**Bacillus subtilis cotJA (Protein CotJA) [Q45536]**

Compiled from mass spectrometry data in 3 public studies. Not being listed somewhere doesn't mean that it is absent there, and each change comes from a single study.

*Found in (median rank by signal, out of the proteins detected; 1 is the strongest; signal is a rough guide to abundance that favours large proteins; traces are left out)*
* spores — #110 of 1500 (2 studies, 88 to 140)

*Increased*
* 20 h vs 8 h of biofilm growth — pellicle biofilm of Bacillus subtilis NCIB 3610 — quantified only in 20 h (n=3)
* 32 h vs 8 h of biofilm growth — pellicle biofilm of Bacillus subtilis NCIB 3610 — quantified only in 32 h (n=3)